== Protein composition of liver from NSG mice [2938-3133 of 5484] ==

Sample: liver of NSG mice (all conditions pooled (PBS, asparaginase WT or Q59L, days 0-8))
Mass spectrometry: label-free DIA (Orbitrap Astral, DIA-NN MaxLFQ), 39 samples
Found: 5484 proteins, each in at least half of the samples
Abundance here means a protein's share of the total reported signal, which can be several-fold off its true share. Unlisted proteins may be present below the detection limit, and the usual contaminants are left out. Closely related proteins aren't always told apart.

Arglu1 – Arginine and glutamate-rich protein 1 [32 ppm]
Fitm2 – Acyl-coenzyme A diphosphatase FITM2 [32 ppm]
Txndc15 – Thioredoxin domain-containing protein 15 [32 ppm]
Bin2 – Bridging integrator 2 [32 ppm]
Arrb1 – Beta-arrestin-1 [32 ppm]
Mbd2 – Methyl-CpG-binding domain protein 2 [32 ppm]
C8b – Complement component C8 beta chain [32 ppm]
Prkab1 – 5'-AMP-activated protein kinase subunit beta-1 [32 ppm]
Dip2b – Disco-interacting protein 2 homolog B [32 ppm]
Ubap1 – Ubiquitin-associated protein 1 [32 ppm]
Smim20 – Small integral membrane protein 20 [32 ppm]
Sdf2 – Stromal cell-derived factor 2 [32 ppm]
Rdh14 – Retinol dehydrogenase 14 [31 ppm]
Cfi – Complement factor I [31 ppm]
Ascc3 – Activating signal cointegrator 1 complex subunit 3 [31 ppm]
Tfip11 – Tuftelin-interacting protein 11 [31 ppm]
Cdkn1b – Cyclin-dependent kinase inhibitor 1B [31 ppm]
Polr2a – DNA-directed RNA polymerase II subunit RPB1 [31 ppm]
Ctso – Cathepsin O [31 ppm]
Adgrl2 – Adhesion G protein-coupled receptor L2 [31 ppm]
Stom – Stomatin [31 ppm]
Arpin – Arpin [31 ppm]
Ppox – Protoporphyrinogen oxidase [31 ppm]
Slc26a1 – Sulfate anion transporter 1 [31 ppm]
Gnl3 – Guanine nucleotide-binding protein-like 3 [31 ppm]
Fn3k – Fructosamine-3-kinase [31 ppm]
Tmlhe – Trimethyllysine dioxygenase, mitochondrial [31 ppm]
Mtif3 – Translation initiation factor IF-3, mitochondrial [31 ppm]
Ctbp1 – C-terminal-binding protein 1 [31 ppm]
Slc4a4 – Electrogenic sodium bicarbonate cotransporter 1 [31 ppm]
Siglec1 – Sialoadhesin [31 ppm]
Cul1 – Cullin-1 [31 ppm]
Snx15 – Sorting nexin-15 [31 ppm]
Tbc1d5 – TBC1 domain family member 5 [31 ppm]
Nceh1 – Neutral cholesterol ester hydrolase 1 [31 ppm]
Diablo – Diablo IAP-binding mitochondrial protein [31 ppm]
Hdac2 – Histone deacetylase 2 [31 ppm]
Src – Proto-oncogene tyrosine-protein kinase Src [31 ppm]
Apof – Apolipoprotein F [31 ppm]
Igfals – Insulin-like growth factor-binding protein complex acid labile subunit [31 ppm]
Pcnt – Pericentrin [31 ppm]
Fam114a2 – Protein FAM114A2 [31 ppm]
Wdr45b – WD repeat domain phosphoinositide-interacting protein 3 [31 ppm]
Dtymk – Thymidylate kinase [31 ppm]
Stk3 – Serine/threonine-protein kinase 3 [31 ppm]
Trappc2l – Trafficking protein particle complex subunit 2-like protein [31 ppm]
Plekha5 – Pleckstrin homology domain containing, family A member 5 [31 ppm]
Nat10 – RNA cytidine acetyltransferase [31 ppm]
Slc25a23 – Mitochondrial adenyl nucleotide antiporter SLC25A23 [31 ppm]
Ormdl1 – ORM1-like protein 1 [31 ppm]
Nrbf2 – Nuclear receptor-binding factor 2 [31 ppm]
Pgghg – Protein-glucosylgalactosylhydroxylysine glucosidase [31 ppm]
Dcaf5 – DDB1- and CUL4-associated factor 5 [31 ppm]
Tsc22d1 – TSC22 domain family protein 1 [31 ppm]
Inpp1 – Inositol polyphosphate 1-phosphatase [31 ppm]
Eif2b2 – Translation initiation factor eIF2B subunit beta [31 ppm]
Msmo1 – Methylsterol monooxygenase 1 [31 ppm]
Abr – Active breakpoint cluster region-related protein [31 ppm]
Sil1 – Nucleotide exchange factor SIL1 [31 ppm]
Abcc2 – ATP-binding cassette sub-family C member 2 [31 ppm]
Tiprl – TIP41-like protein [31 ppm]
Flnc – Filamin-C [31 ppm]
Fkbp9 – Peptidyl-prolyl cis-trans isomerase FKBP9 [31 ppm]
Slc35d1 – Nucleotide sugar transporter SLC35D1 [31 ppm]
Htt – Huntingtin [31 ppm]
Gabarapl1 – Gamma-aminobutyric acid receptor-associated protein-like 1 [31 ppm]
Naa10 – N-alpha-acetyltransferase 10 [30 ppm]
Ate1 – Arginyl-tRNA--protein transferase 1 [30 ppm]
Mup20 – Major urinary protein 20 [30 ppm]
Efl1 – Elongation factor-like GTPase 1 [30 ppm]
Nup214 – Nuclear pore complex protein Nup214 [30 ppm]
Nop2 – 28S rRNA (cytosine-C(5))-methyltransferase [30 ppm]
Thoc2 – THO complex subunit 2 [30 ppm]
Chmp2a – Charged multivesicular body protein 2a [30 ppm]
Mrps9 – Small ribosomal subunit protein uS9m [30 ppm]
Atad2b – ATPase family, AAA domain containing 2B [30 ppm]
Hint3 – Adenosine 5'-monophosphoramidase HINT3 [30 ppm]
Ssu72 – RNA polymerase II subunit A C-terminal domain phosphatase SSU72 [30 ppm]
Slc22a1 – Solute carrier family 22 member 1 [30 ppm]
Ogt – UDP-N-acetylglucosamine--peptide N-acetylglucosaminyltransferase 110 kDa subunit [30 ppm]
Xab2 – Pre-mRNA-splicing factor SYF1 [30 ppm]
Ubxn4 – UBX domain-containing protein 4 [30 ppm]
Prp4k – Serine/threonine-protein kinase PRP4 homolog [30 ppm]
Magi1 – Membrane-associated guanylate kinase, WW and PDZ domain-containing protein 1 [30 ppm]
Nufip2 – FMR1-interacting protein NUFIP2 [30 ppm]
Cetn2 – Centrin-2 [30 ppm]
Myh14 – Myosin-14 [30 ppm]
Ube2g2 – Ubiquitin-conjugating enzyme E2 G2 [30 ppm]
Q3TQI7 – Splicing factor C9orf78 homolog [30 ppm]
Ifih1 – Interferon-induced helicase C domain-containing protein 1 [30 ppm]
Commd5 – COMM domain-containing protein 5 [30 ppm]
Inf2 – Inverted formin-2 [30 ppm]
Bzw2 – eIF5-mimic protein 1 [30 ppm]
Arid2 – AT-rich interactive domain-containing protein 2 [30 ppm]
Smc3 – Structural maintenance of chromosomes protein 3 [30 ppm]
Yme1l1 – ATP-dependent zinc metalloprotease YME1L1 [30 ppm]
Ahcyl2 – Putative adenosylhomocysteinase 3 [30 ppm]
Abca8b – ABC-type organic anion transporter ABCA8B [30 ppm]
Tinagl1 – Tubulointerstitial nephritis antigen-like [30 ppm]
Maip1 – m-AAA protease-interacting protein 1, mitochondrial [30 ppm]
Pex1 – Peroxisomal ATPase PEX1 [30 ppm]
Parva – Alpha-parvin [30 ppm]
Shroom2 – Protein Shroom2 [30 ppm]
Ythdf1 – YTH domain-containing family protein 1 [30 ppm]
Tsnax – Translin-associated protein X [30 ppm]
Sparc – SPARC [30 ppm]
Ecpas – Proteasome adapter and scaffold protein ECM29 [30 ppm]
Sltm – SAFB-like transcription modulator [30 ppm]
Arhgef7 – Rho guanine nucleotide exchange factor 7 [30 ppm]
Rpl36a – Large ribosomal subunit protein eL42 [30 ppm]
Rnf2 – E3 ubiquitin-protein ligase RING2 [30 ppm]
Mrpl47 – Large ribosomal subunit protein uL29m [30 ppm]
Itfg1 – T-cell immunomodulatory protein [30 ppm]
Nectin2 – Nectin-2 [30 ppm]
Mphosph10 – U3 small nucleolar ribonucleoprotein protein MPP10 [30 ppm]
Armc6 – Armadillo repeat-containing protein 6 [30 ppm]
Pcp4l1 – Purkinje cell protein 4-like protein 1 [30 ppm]
Stxbp3 – Syntaxin-binding protein 3 [30 ppm]
Cox16 – Cytochrome c oxidase assembly protein COX16 homolog, mitochondrial [30 ppm]
Exoc3 – Exocyst complex component 3 [30 ppm]
Ltv1 – Protein LTV1 homolog [30 ppm]
Q8K039 – Uncharacterized protein KIAA1143 homolog [30 ppm]
Ggcx – Vitamin K-dependent gamma-carboxylase [29 ppm]
Rpa2 – Replication protein A 32 kDa subunit [29 ppm]
C2cd2l – Phospholipid transfer protein C2CD2L [29 ppm]
Xrcc1 – DNA repair protein XRCC1 [29 ppm]
Polr2m – DNA-directed RNA polymerase II subunit GRINL1A [29 ppm]
Ltn1 – E3 ubiquitin-protein ligase listerin [29 ppm]
Emc7 – Endoplasmic reticulum membrane protein complex subunit 7 [29 ppm]
Top2b – DNA topoisomerase 2-beta [29 ppm]
Kank1 – KN motif and ankyrin repeat domains 1 [29 ppm]
Ppp2r5d – Serine/threonine-protein phosphatase 2A 56 kDa regulatory subunit [29 ppm]
Rala – Ras-related protein Ral-A [29 ppm]
Fndc3a – Fibronectin type-III domain-containing protein 3A [29 ppm]
Txlng – Gamma-taxilin [29 ppm]
Fermt3 – Fermitin family homolog 3 [29 ppm]
Mcc – Mutated in colorectal cancers [29 ppm]
Tacc1 – Transforming acidic coiled-coil-containing protein 1 [29 ppm]
Daam1 – Disheveled-associated activator of morphogenesis 1 [29 ppm]
Eif2ak2 – Interferon-induced, double-stranded RNA-activated protein kinase [29 ppm]
Exosc9 – Exosome complex component RRP45 [29 ppm]
Lin7a – Protein lin-7 homolog A [29 ppm]
Mnat1 – CDK-activating kinase assembly factor MAT1 [29 ppm]
Ppp5c – Serine/threonine-protein phosphatase 5 [29 ppm]
Aamp – Angio-associated migratory cell protein [29 ppm]
Smyd5 – Protein-lysine N-trimethyltransferase SMYD5 [29 ppm]
Kif21a – Kinesin-like protein KIF21A [29 ppm]
Iba57 – Iron-sulfur cluster assembly factor IBA57, mitochondrial [29 ppm]
Gatad2b – Transcriptional repressor p66-beta [29 ppm]
Dock4 – Dedicator of cytokinesis protein 4 [29 ppm]
Wipf2 – WAS/WASL-interacting protein family member 2 [29 ppm]
Idh3g – Isocitrate dehydrogenase [NAD] subunit gamma 1, mitochondrial [29 ppm]
Postn – Periostin [29 ppm]
Akap12 – A-kinase anchor protein 12 [29 ppm]
Cebpa – CCAAT/enhancer-binding protein alpha [29 ppm]
Mlxipl – Carbohydrate-responsive element-binding protein [29 ppm]
Cdc34 – Ubiquitin-conjugating enzyme E2 R1 [29 ppm]
St3gal1 – CMP-N-acetylneuraminate-beta-galactosamide-alpha-2,3-sialyltransferase 1 [29 ppm]
Cdc73 – Parafibromin [29 ppm]
Nemf – Ribosome quality control complex subunit NEMF [29 ppm]
Abcb10 – ATP-binding cassette sub-family B member 10, mitochondrial [29 ppm]
Esyt1 – Extended synaptotagmin-1 [29 ppm]
Ears2 – Nondiscriminating glutamyl-tRNA synthetase EARS2, mitochondrial [29 ppm]
Fdx2 – Ferredoxin-2, mitochondrial [29 ppm]
Rbfox1 – RNA binding protein fox-1 homolog 1 [29 ppm]
Aars2 – Alanine--tRNA ligase, mitochondrial [29 ppm]
Syne1 – Nesprin-1 [29 ppm]
Armc10 – Armadillo repeat-containing protein 10 [29 ppm]
Ndrg3 – Protein NDRG3 [29 ppm]
Stk25 – Serine/threonine-protein kinase 25 [29 ppm]
Polr2h – DNA-directed RNA polymerases I, II, and III subunit RPABC3 [29 ppm]
Mapk3 – Mitogen-activated protein kinase 3 [29 ppm]
Pigs – GPI-anchor transamidase component PIGS [29 ppm]
Dpy19l1 – Protein C-mannosyl-transferase DPY19L1 [29 ppm]
Tcof1 – Treacle protein [29 ppm]
Cpped1 – Serine/threonine-protein phosphatase CPPED1 [28 ppm]
Gpalpp1 – GPALPP motifs-containing protein 1 [28 ppm]
Tp53bp1 – TP53-binding protein 1 [28 ppm]
Btf3l4 – Transcription factor BTF3 homolog 4 [28 ppm]
Lclat1 – Lysocardiolipin acyltransferase 1 [28 ppm]
Kank3 – KN motif and ankyrin repeat domain-containing protein 3 [28 ppm]
Rab8a – Ras-related protein Rab-8A [28 ppm]
Ngrn – Neugrin [28 ppm]
Smarca4 – SWI/SNF-related matrix-associated actin-dependent regulator of chromatin subfamily A member 4 [28 ppm]
Dnase2 – Deoxyribonuclease-2-alpha [28 ppm]
Orm2 – Alpha-1-acid glycoprotein 2 [28 ppm]
Rraga – Ras-related GTP-binding protein A [28 ppm]
Edc3 – Enhancer of mRNA-decapping protein 3 [28 ppm]
Sbf1 – Myotubularin-related protein 5 [28 ppm]
Etnppl – Ethanolamine-phosphate phospho-lyase [28 ppm]
Fam107b – Protein FAM107B [28 ppm]
Vbp1 – Prefoldin subunit 3 [28 ppm]
Usp6nl – USP6 N-terminal-like protein [28 ppm]
Nelfe – Negative elongation factor E [28 ppm]
Tsc22d3 – TSC22 domain family protein 3 [28 ppm]
Zmpste24 – CAAX prenyl protease 1 homolog [28 ppm]